# Pseudomonas aeruginosa PA3020 (Probable soluble lytic transglycosylase) [Q9HZI6]

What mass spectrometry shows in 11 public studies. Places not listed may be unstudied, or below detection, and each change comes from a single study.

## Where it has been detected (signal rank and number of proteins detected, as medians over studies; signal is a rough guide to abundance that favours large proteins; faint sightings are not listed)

cultured cells (Pseudomonas aeruginosa with Pseudomonas phage phiKZ)	#1100 of 3000 (2 studies, 1100 to 1200)
cultured cells (Pseudomonas aeruginosa with Pseudomonas phage WCHPA-P1)	#1300 of 3400 (1 study)
cultured cells	#1300 of 2800 (9 studies, middle half 1200 to 1400)